Rdh7 – Retinol dehydrogenase 7, Mus musculus [O88451]

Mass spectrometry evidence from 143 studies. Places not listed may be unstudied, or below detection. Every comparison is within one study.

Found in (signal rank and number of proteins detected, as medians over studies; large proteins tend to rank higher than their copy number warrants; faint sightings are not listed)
• liver — rank 150 of 4300 (96 studies, middle half 110 to 290)
• hepatocytes — rank 210 of 3900 (5 studies, 76 to 1200)
• gastric epithelial cells — rank 520 of 4400 (1 study)
• primary hepatocytes — rank 690 of 4900 (2 studies, 180 to 1200)
• liver sinusoidal endothelial cells — rank 1000 of 6500 (1 study)
• intestine — rank 870 of 4500 (3 studies, 170 to 1900)
• jejunum — rank 1200 of 4500 (4 studies, 360 to 1900)
• podocytes — rank 1000 of 3500 (1 study)
• intestinal villus — rank 580 of 1000 (1 study)
• liver-recruited macrophages — rank 1400 of 4600 (1 study)
• small intestine epithelium — rank 1500 of 4200 (2 studies, 1100 to 1900)
• small intestine — rank 1900 of 6000 (2 studies, 1700 to 2000)
• stomach — rank 2100 of 7400 (2 studies, 1900 to 2300)
• glomerulus — rank 1800 of 5100 (2 studies, 790 to 2800)
• kidney — rank 2100 of 6200 (8 studies, middle half 1300 to 2700)
• ileum — rank 2400 of 6100 (1 study)
• reprogrammed hepatocytes — rank 2200 of 3800 (1 study)
• subcutaneous adipose tissue — rank 3300 of 8700 (1 study)
• colon epithelial cells — rank 3100 of 7300 (2 studies, 2700 to 3400)
• colon epithelium (Mus musculus with Citrobacter rodentium) — rank 2900 of 6300 (1 study)
• paw skin — rank 3700 of 6900 (2 studies, 3300 to 4100)
• visceral adipose tissue — rank 4200 of 8700 (1 study)
• distal colon — rank 3500 of 6000 (1 study)
• spleen — rank 4400 of 8800 (2 studies, 3700 to 5000)

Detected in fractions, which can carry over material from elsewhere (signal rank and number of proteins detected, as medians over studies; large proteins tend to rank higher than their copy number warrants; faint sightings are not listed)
• liver, cytoplasm — rank 74 of 6600 (1 study)
• liver, membranes — rank 62 of 3500 (1 study)
• liver, extracellular vesicles — rank 43 of 1400 (1 study)
• liver, nuclear extract — rank 170 of 6500 (1 study)
• liver, extracellular matrix — rank 170 of 2800 (1 study)
• primary hepatocytes, insoluble fraction — rank 160 of 2200 (1 study)
• liver, post-nuclear supernatant — rank 320 of 3800 (1 study)
• liver, mitochondria — rank 260 of 1600 (7 studies, 23 to 300)
• intestine, integral membranes — rank 310 of 1900 (1 study)
• liver, nucleus — rank 400 of 2800 (1 study)
• intestinal organoids, mitochondria — rank 480 of 2700 (1 study)

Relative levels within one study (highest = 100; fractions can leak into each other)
• podocytes 100
• liver 100, skeletal muscle 79, cerebellum 30, telencephalon 26, down to spleen 21
• liver 100, kidney 11, brain 5
• liver 100, brain 7, kidney 6
• liver 100, small intestine 11, kidney 9, stomach 9, down to spleen 3

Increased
• differentiated enterocyte-like state (Wnt inhibition with IWP-2) vs crypt-like state (Wnt stimulation with CHIR99021) [mini-gut organoids grown from mouse Lgr5+ intestinal stem cells in Matrigel]: 1400-fold (n=3)
• differentiated (Wnt inhibition, IWP-2) vs crypt-like (Wnt stimulation, CHIR99021) [mini-gut organoids grown in Matrigel from mouse Lgr5+ intestinal stem cells]: 1400-fold (n=3)
• lanifibranor (30 mg/kg, 21 days) vs vehicle [liver of female Lal-/- (lysosomal acid lipase-deficient) mice]: 2.1-fold (n=4)
• dietary restriction vs ad libitum feeding [small intestinal crypts of young mice]: 2-fold (n=4)

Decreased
• Keap1 knockdown vs wild type [mitochondria-enriched fractions from early-passage intestinal organoids of C57BL/6 mice]: 3.4-fold (n=3)
• DEN-induced tumor vs saline-treated liver [mitochondria isolated from liver of adult C3H/HeJ mice]: 1.7-fold (n=8)
• Apc/Smad4 intestinal cancer cachexia vs wild-type littermates, females [liver of C57BL/6N-background mice]: 1.4-fold (n=2)
• SEKI melanoma xenograft cachexia vs tumour-free controls, females [liver of BALB/c nude mice]: 1.5-fold (n=2)
• CCl4 vs olive oil control [liver of male C57BL/6 mice]: 1.5-fold (n=3)
• hepatocyte Tsc1 knockout with RagA GTP vs wild type [livers of adult female mice after 24 h fasting]: 1.8-fold (n=4)
• liver-specific Lonp1 knockout vs wild type [liver of mice]: 2.5-fold (n=3)
• imiquimod with vehicle gel vs vehicle gel only [back skin of adult mice]: 1.6-fold (n=6)

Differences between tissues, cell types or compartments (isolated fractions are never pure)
• heart vs skeletal muscle [Mus musculus]: 3.2-fold lower (n=4)
• villi vs crypts, both pair-fed [Mus musculus]: 3.6-fold higher (n=7)
• kidney vs brain [Mus musculus]: 2-fold higher (n=2)
• kidney vs liver, ZT4 [Mus musculus nuclear extract]: 31-fold lower (n=3)
• kidney vs liver, ZT7 [Mus musculus nuclear extract]: 15-fold lower (n=3)
• Lgr5-high cells vs Lgr5-low cells [Mus musculus]: 2.5-fold lower (n=12)
• liver vs kidney [Mus musculus]: 4.2-fold higher (n=4)
• liver vs brain [Mus musculus]: 19-fold higher (n=2)
• pericentric heterochromatin vs whole nuclei, liver [Mus musculus liver]: 30-fold lower (n=3)
• liver vs brain [Mus musculus]: 14-fold higher (n=2)
• lung vs liver [Mus musculus membranes]: quantified only in Liver untreated (n=3)
• lung vs liver, ZT7 [Mus musculus nuclear extract]: quantified only in Liver ZT7 (n=3)
• lung vs liver, ZT10 [Mus musculus nuclear extract]: quantified only in Liver ZT10 (n=3)
• podocytes vs endothelial cells [Mus musculus]: quantified only in podocyte (n=5)